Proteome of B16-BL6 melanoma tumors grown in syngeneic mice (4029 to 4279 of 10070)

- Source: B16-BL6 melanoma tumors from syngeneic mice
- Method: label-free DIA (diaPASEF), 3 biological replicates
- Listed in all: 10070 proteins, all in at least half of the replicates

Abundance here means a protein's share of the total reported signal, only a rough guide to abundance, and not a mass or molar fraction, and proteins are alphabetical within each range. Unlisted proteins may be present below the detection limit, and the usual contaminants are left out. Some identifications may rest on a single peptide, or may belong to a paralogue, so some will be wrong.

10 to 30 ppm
Abcc5 (ATP-binding cassette sub-family C member 5) [Q9R1X5]; Abcd1 (ATP-binding cassette sub-family D member 1) [P48410]; Abhd6 (Monoacylglycerol lipase ABHD6) [Q8R2Y0]; Abraxas2 (BRISC complex subunit Abraxas 2) [Q3TCJ1]; Acbd5 (Acyl-CoA-binding domain-containing protein 5) [Q5XG73]; Acy3 (N-acyl-aromatic-L-amino acid amidohydrolase (carboxylate-forming)) [Q91XE4]; Acyp1 (Acylphosphatase-1) [P56376]; Akap10 (A-kinase anchor protein 10, mitochondrial) [O88845]; Aldh1a7 (Aldehyde dehydrogenase, cytosolic 1) [O35945]; Aldh5a1 (Succinate-semialdehyde dehydrogenase, mitochondrial) [Q8BWF0]; Als2 (Alsin) [Q920R0]; Anapc5 (Anaphase-promoting complex subunit 5) [Q8BTZ4]; Anapc7 (Anaphase-promoting complex subunit 7) [Q9WVM3]; Antkmt (Adenine nucleotide translocase lysine N-methyltransferase) [Q501J2]; Antxr2 (Anthrax toxin receptor 2) [Q6DFX2]; Appl1 (DCC-interacting protein 13-alpha) [Q8K3H0]; Arap1 (Arf-GAP with Rho-GAP domain, ANK repeat and PH domain-containing protein 1) [Q4LDD4]; Arhgef10 (Rho guanine nucleotide exchange factor 10) [Q8C033]; Asf1a (Histone chaperone ASF1A) [Q9CQE6]; Atp5if1 (ATPase inhibitor, mitochondrial) [O35143]; Atp6v0c (V-type proton ATPase 16 kDa proteolipid subunit c) [P63082]; Atrn (Attractin) [Q9WU60]; Bloc1s1 (Biogenesis of lysosome-related organelles complex 1 subunit 1) [O55102]; Brcc3 (Lys-63-specific deubiquitinase BRCC36) [P46737]; C2cd5 (C2 domain-containing protein 5) [Q7TPS5].
C8g (Complement component C8 gamma chain) [Q8VCG4]; Cab39l (Calcium-binding protein 39-like) [Q9DB16]; Calcoco1 (Calcium-binding and coiled-coil domain-containing protein 1) [Q8CGU1]; Camk1d (Calcium/calmodulin-dependent protein kinase type 1D) [Q8BW96]; Cars2 (Probable cysteine--tRNA ligase, mitochondrial) [Q8BYM8]; Ccdc186 (Coiled-coil domain-containing protein 186) [Q8C9S4]; Ccdc6 (Coiled-coil domain-containing protein 6) [D3YZP9]; Cd38 (ADP-ribosyl cyclase/cyclic ADP-ribose hydrolase 1) [P56528]; Cdc123 (Translation initiation factor eIF2 assembly protein) [Q8CII2]; Cdk17 (Cyclin-dependent kinase 17) [Q8K0D0]; Cenpc (Centromere protein C) [P49452]; Cep63 (Centrosomal protein of 63 kDa) [Q3UPP8]; Chek1 (Serine/threonine-protein kinase Chk1) [O35280]; Cib1 (Calcium and integrin-binding protein 1) [Q9Z0F4]; Cnot9 (CCR4-NOT transcription complex subunit 9) [Q9JKY0]; Cnst (Consortin) [Q8CBC4]; Cog5 (Conserved oligomeric Golgi complex subunit 5) [Q8C0L8]; Cog7 (Conserved oligomeric Golgi complex subunit 7) [Q3UM29]; Cops7b (COP9 signalosome complex subunit 7b) [Q8BV13]; Coq5 (2-methoxy-6-polyprenyl-1,4-benzoquinol methylase, mitochondrial) [Q9CXI0]; Cpn2 (Carboxypeptidase N subunit 2) [Q9DBB9]; Crbn (Protein cereblon) [Q8C7D2]; Cttnbp2nl (CTTNBP2 N-terminal-like protein) [Q99LJ0]; Ddhd2 (Triacylglycerol hydrolase DDHD2) [Q80Y98]; Ddx49 (Probable ATP-dependent RNA helicase DDX49) [Q4FZF3].
Ddx51 (ATP-dependent RNA helicase DDX51) [Q6P9R1]; Dera (Deoxyribose-phosphate aldolase) [Q91YP3]; Dhrs7 (Dehydrogenase/reductase SDR family member 7) [Q9CXR1]; Dmac2l (ATP synthase subunit s, mitochondrial) [Q9CRA7]; Dmap1 (DNA methyltransferase 1-associated protein 1) [Q9JI44]; Dnaaf5 (Dynein axonemal assembly factor 5) [B9EJR8]; Dpy19l1 (Protein C-mannosyl-transferase DPY19L1) [A6X919]; Dtd1 (D-aminoacyl-tRNA deacylase 1) [Q9DD18]; Dus3l (tRNA-dihydrouridine(47) synthase [NAD(P)(+)]-like) [Q91XI1]; Edf1 (Endothelial differentiation-related factor 1) [Q9JMG1]; Elp4 (Elongator complex protein 4) [Q9ER73]; Entpd7 (Ectonucleoside triphosphate diphosphohydrolase 7) [Q3TCT4]; Fam3a (Protein FAM3A) [Q9D8T0]; Fancd2 (Fanconi anemia group D2 protein homolog) [Q80V62]; Fcer1g (High affinity immunoglobulin epsilon receptor subunit gamma) [P20491]; Fcgr1 (High affinity immunoglobulin gamma Fc receptor I) [P26151]; Fcho2 (F-BAR domain only protein 2) [Q3UQN2]; Fermt3 (Fermitin family homolog 3) [Q8K1B8]; Fhod1 (FH1/FH2 domain-containing protein 1) [Q6P9Q4]; Fkbp15 (FK506-binding protein 15) [Q6P9Q6]; Flnc (Filamin-C) [Q8VHX6]; Flvcr1 (Choline/ethanolamine transporter FLVCR1) [B2RXV4]; Fndc3a (Fibronectin type-III domain-containing protein 3A) [Q8BX90]; FRRS1 (Ferric-chelate reductase 1) [Q8K385]; Fxn (Frataxin, mitochondrial) [O35943].
Gabpa (GA-binding protein alpha chain) [Q00422]; Gatc (Glutamyl-tRNA(Gln) amidotransferase subunit C, mitochondrial) [Q8CBY0]; Gcc1 (GRIP and coiled-coil domain-containing protein 1) [Q9D4H2]; Gcfc2 (Intron Large complex component GCFC2) [Q8BKT3]; Gclc (Glutamate--cysteine ligase catalytic subunit) [P97494]; Gfap (Glial fibrillary acidic protein) [P03995]; Gmfb (Glia maturation factor beta) [Q9CQI3]; Gnl2 (Nucleolar GTP-binding protein 2) [Q99LH1]; Gosr2 (Golgi SNAP receptor complex member 2) [O35166]; Gpr89 (Golgi pH regulator) [Q8BS95]; Gpt (Alanine aminotransferase 1) [Q8QZR5]; Gpt2 (Alanine aminotransferase 2) [Q8BGT5]; Gramd1a (Protein Aster-A) [Q8VEF1]; Gss (Glutathione synthetase) [P51855]; Gxylt1 (Glucoside xylosyltransferase 1) [Q3UHH8]; H2bc21 (Histone H2B type 2-E) [Q64524]; Hdac6 (Protein deacetylase HDAC6) [Q9Z2V5]; Hectd3 (E3 ubiquitin-protein ligase HECTD3) [Q3U487]; Hfe (Hereditary hemochromatosis protein homolog) [P70387]; Hint3 (Adenosine 5'-monophosphoramidase HINT3) [Q9CPS6]; Hsd17b8 ((3R)-3-hydroxyacyl-CoA dehydrogenase) [P50171]; Htt (Huntingtin) [P42859]; Iba57 (Iron-sulfur cluster assembly factor IBA57, mitochondrial) [Q8CAK1]; Ifit1 (Antiviral innate immune response effector IFIT1) [Q64282]; Ift22 (Intraflagellar transport protein 22 homolog) [Q9DAI2].
Igkv6-17 (Immunoglobulin kappa chain variable 6-17) [P01633]; Il10rb (Interleukin-10 receptor subunit beta) [Q61190]; Ints2 (Integrator complex subunit 2) [Q80UK8]; Ints4 (Integrator complex subunit 4) [Q8CIM8]; Ints6 (Integrator complex subunit 6) [Q6PCM2]; Ints8 (Integrator complex subunit 8) [Q80V86]; Itgam (Integrin alpha-M) [P05555]; Jam3 (Junctional adhesion molecule C) [Q9D8B7]; Klhdc4 (Kelch domain-containing protein 4) [Q921I2]; Lmtk2 (Serine/threonine-protein kinase LMTK2) [Q3TYD6]; Loxl3 (Lysyl oxidase homolog 3) [Q9Z175]; Lrch4 (Leucine-rich repeat and calponin homology domain-containing protein 4) [Q921G6]; Lsp1 (Lymphocyte-specific protein 1) [P19973]; Luzp1 (Leucine zipper protein 1) [Q8R4U7]; Maea (E3 ubiquitin-protein transferase MAEA) [Q4VC33]; Map1b (Microtubule-associated protein 1B) [P14873]; Map2k6 (Dual specificity mitogen-activated protein kinase kinase 6) [P70236]; Map3k19 (Mitogen-activated protein kinase kinase kinase 19) [E9Q3S4]; Mapre3 (Microtubule-associated protein RP/EB family member 3) [Q6PER3]; Med17 (Mediator of RNA polymerase II transcription subunit 17) [Q8VCD5]; Mettl13 (eEF1A lysine and N-terminal methyltransferase) [Q91YR5]; Mettl16 (RNA N(6)-adenosine-methyltransferase METTL16) [Q9CQG2]; Mkln1 (Muskelin) [O89050]; Mlycd (Malonyl-CoA decarboxylase, mitochondrial) [Q99J39]; Mospd2 (Motile sperm domain-containing protein 2) [Q9CWP6].
Mrpl42 (Large ribosomal subunit protein mL42) [Q9CPV3]; Mrps10 (Small ribosomal subunit protein uS10m) [Q80ZK0]; mt-Nd2 (NADH-ubiquinone oxidoreductase chain 2) [P03893]; Mt1 (Metallothionein-1) [P02802]; Mtpap (Poly(A) RNA polymerase, mitochondrial) [Q9D0D3]; Myo9a (Unconventional myosin-IXa) [Q8C170]; Naa30 (N-alpha-acetyltransferase 30) [Q8CES0]; Ncapg2 (Condensin-2 complex subunit G2) [Q6DFV1]; Ndst1 (Bifunctional heparan sulfate N-deacetylase/N-sulfotransferase 1) [Q3UHN9]; Nfix (Nuclear factor 1 X-type) [P70257]; Nmt2 (Glycylpeptide N-tetradecanoyltransferase 2) [O70311]; Nqo2 (Ribosyldihydronicotinamide dehydrogenase [quinone]) [Q9JI75]; Nudt14 (Uridine diphosphate glucose pyrophosphatase NUDT14) [Q9D142]; Nudt7 (Peroxisomal coenzyme A diphosphatase NUDT7) [Q99P30]; Nxt2 (NTF2-related export protein 2) [Q3UNA4]; Ogfr (Opioid growth factor receptor) [Q99PG2]; Opa3 (Optic atrophy 3 protein homolog) [Q505D7]; P33monox (Putative monooxygenase p33MONOX) [Q9DBN4]; Pacs1 (Phosphofurin acidic cluster sorting protein 1) [Q8K212]; Pak1 (Serine/threonine-protein kinase PAK 1) [O88643]; Parg (Poly(ADP-ribose) glycohydrolase) [O88622]; Pbk (Lymphokine-activated killer T-cell-originated protein kinase) [Q9JJ78]; Pcbd2 (Pterin-4-alpha-carbinolamine dehydratase 2) [Q9CZL5]; Pdcd2 (Programmed cell death protein 2) [P46718]; Phf6 (PHD finger protein 6) [Q9D4J7].
Pip5k1a (Phosphatidylinositol 4-phosphate 5-kinase type-1 alpha) [P70182]; Pitpnm1 (Membrane-associated phosphatidylinositol transfer protein 1) [O35954]; Pltp (Phospholipid transfer protein) [P55065]; Pnpla8 (Calcium-independent phospholipase A2-gamma) [Q8K1N1]; Polb (DNA polymerase beta) [Q8K409]; Ppil4 (Peptidyl-prolyl cis-trans isomerase-like 4) [Q9CXG3]; Ppm1h (Protein phosphatase 1H) [Q3UYC0]; Ppp1r10 (Serine/threonine-protein phosphatase 1 regulatory subunit 10) [Q80W00]; Ppp1r8 (Nuclear inhibitor of protein phosphatase 1) [Q8R3G1]; Ppp6r1 (Serine/threonine-protein phosphatase 6 regulatory subunit 1) [Q7TSI3]; Prkab2 (5'-AMP-activated protein kinase subunit beta-2) [Q6PAM0]; Prpf39 (Pre-mRNA-processing factor 39) [Q8K2Z2]; Pwwp2b (PWWP domain-containing protein 2B) [E9Q9M8]; Rabgap1 (Rab GTPase-activating protein 1) [A2AWA9]; Rabggtb (Geranylgeranyl transferase type-2 subunit beta) [P53612]; Rabl6 (Rab-like protein 6) [Q5U3K5]; Rbbp6 (E3 ubiquitin-protein ligase RBBP6) [P97868]; Rbm42 (RNA-binding protein 42) [Q91V81]; Rbp4 (Retinol-binding protein 4) [Q00724]; Rdh13 (Retinol dehydrogenase 13) [Q8CEE7]; Rexo4 (RNA exonuclease 4) [Q6PAQ4]; Rhag (Ammonium transporter Rh type A) [Q9QUT0]; Rigi (Antiviral innate immune response receptor RIG-I) [Q6Q899]; Rnaset2a/Rnaset2b (Ribonuclease T2-A) [C0HKG5]; Rnft1 (E3 ubiquitin-protein ligase RNFT1) [Q9DCN7].
RO60 (RNA-binding protein Ro60) [O08848]; Rpl37 (Large ribosomal subunit protein eL37) [Q9D823]; Rprd1a (Regulation of nuclear pre-mRNA domain-containing protein 1A) [Q8VDS4]; Rps29 (Small ribosomal subunit protein uS14) [P62274]; Rps6kb1 (Ribosomal protein S6 kinase beta-1) [Q8BSK8]; Rps6kc1 (Ribosomal protein S6 kinase delta-1) [Q8BLK9]; RtcA (RNA 3'-terminal phosphate cyclase) [Q9D7H3]; S100a9 (Protein S100-A9) [P31725]; Sap30bp (SAP30-binding protein) [Q02614]; Sc5d (Lathosterol oxidase) [O88822]; Sdad1 (Protein SDA1 homolog) [Q80UZ2]; Sdhaf3 (Succinate dehydrogenase assembly factor 3, mitochondrial) [Q8BQU3]; Sdsl (Serine dehydratase-like) [Q8R238]; Sgcd (Delta-sarcoglycan) [P82347]; Sh3glb2 (Endophilin-B2) [Q8R3V5]; Slc1a4 (Neutral amino acid transporter A) [O35874]; Slc2a3 (Solute carrier family 2, facilitated glucose transporter member 3) [P32037]; Slc30a5 (Proton-coupled zinc antiporter SLC30A5) [Q8R4H9]; Slc38a2 (Sodium-coupled neutral amino acid symporter 2) [Q8CFE6]; Slc39a1 (Zinc transporter ZIP1) [Q9QZ03]; Slc6a9 (Sodium- and chloride-dependent glycine transporter 1) [P28571]; Slmap (Sarcolemmal membrane-associated protein) [Q3URD3]; Smarcad1 (SWI/SNF-related matrix-associated actin-dependent regulator of chromatin subfamily A containing DEAD/H box 1) [Q04692]; Srp19 (Signal recognition particle 19 kDa protein) [Q9D7A6]; Srxn1 (Sulfiredoxin-1) [Q9D975].
Stk38l (Serine/threonine-protein kinase 38-like) [Q7TSE6]; Stn1 (CST complex subunit STN1) [Q8K2X3]; Suco (SUN domain-containing ossification factor) [Q8C341]; Sugp1 (SURP and G-patch domain-containing protein 1) [Q8CH02]; Suz12 (Polycomb protein Suz12) [Q80U70]; Tap1 (Antigen peptide transporter 1) [P21958]; Tefm (Transcription elongation factor, mitochondrial) [Q5SSK3]; Tfap2a (Transcription factor AP-2-alpha) [P34056]; Tgfbr1 (TGF-beta receptor type-1) [Q64729]; Thyn1 (Thymocyte nuclear protein 1) [Q91YJ3]; Tjp2 (Tight junction protein 2) [Q9Z0U1]; Tmem106a (Transmembrane protein 106A) [Q8VC04]; Tmod4 (Tropomodulin-4) [Q9JLH8]; Tmub1 (Transmembrane and ubiquitin-like domain-containing protein 1) [Q9JMG3]; Tnfaip8l1 (Tumor necrosis factor alpha-induced protein 8-like protein 1) [Q8K288]; Tns2 (Tensin-2) [Q8CGB6]; Tom1l2 (TOM1-like protein 2) [Q5SRX1]; Tp53bp1 (TP53-binding protein 1) [P70399]; Trappc11 (Trafficking protein particle complex subunit 11) [B2RXC1]; Trappc13 (Trafficking protein particle complex subunit 13) [Q3TIR1]; Trappc2l (Trafficking protein particle complex subunit 2-like protein) [Q9JME7]; Trappc6b (Trafficking protein particle complex subunit 6B) [Q9D289]; Trim24 (Transcription intermediary factor 1-alpha) [Q64127]; Trim33 (E3 ubiquitin-protein ligase TRIM33) [Q99PP7]; Tspan13 (Tetraspanin-13) [Q9D8C2].
Ttf2 (Transcription termination factor 2) [Q5NC05]; Txndc11 (Thioredoxin domain-containing protein 11) [Q8K2W3]; Txndc15 (Thioredoxin domain-containing protein 15) [Q6P6J9]; Txnl4a (Thioredoxin-like protein 4A) [P83877]; Ube2c (Ubiquitin-conjugating enzyme E2 C) [Q9D1C1]; Ube2j1 (Ubiquitin-conjugating enzyme E2 J1) [Q9JJZ4]; Ube2q1 (Ubiquitin-conjugating enzyme E2 Q1) [Q7TSS2]; Ube2q2 (Ubiquitin-conjugating enzyme E2 Q2) [Q8K2Z8]; Uck1 (Uridine-cytidine kinase 1) [P52623]; Usp40 (Ubiquitin carboxyl-terminal hydrolase 40) [Q8BWR4]; Vars2 (Valine--tRNA ligase, mitochondrial) [Q3U2A8]; Vcpip1 (Deubiquitinating protein VCPIP1) [Q8CDG3]; Virma (Protein virilizer homolog) [A2AIV2]; Vps41 (Vacuolar protein sorting-associated protein 41 homolog) [Q5KU39]; Vps52 (Vacuolar protein sorting-associated protein 52 homolog) [Q8C754]; Vwa1 (von Willebrand factor A domain-containing protein 1) [Q8R2Z5]; Wapl (Wings apart-like protein homolog) [Q65Z40]; Wasl (Actin nucleation-promoting factor WASL) [Q91YD9]; Wdr41 (WD repeat-containing protein 41) [Q3UDP0]; Wdr7 (WD repeat-containing protein 7) [Q920I9]; Wdr82 (WD repeat-containing protein 82) [Q8BFQ4]; Wrnip1 (ATPase WRNIP1) [Q91XU0]; Wtap (Pre-mRNA-splicing regulator WTAP) [Q9ER69]; Znf330 (Zinc finger protein 330) [Q922H9]; Zranb2 (Zinc finger Ran-binding domain-containing protein 2) [Q9R020].
Zzef1 (Zinc finger ZZ-type and EF-hand domain-containing protein 1) [Q5SSH7].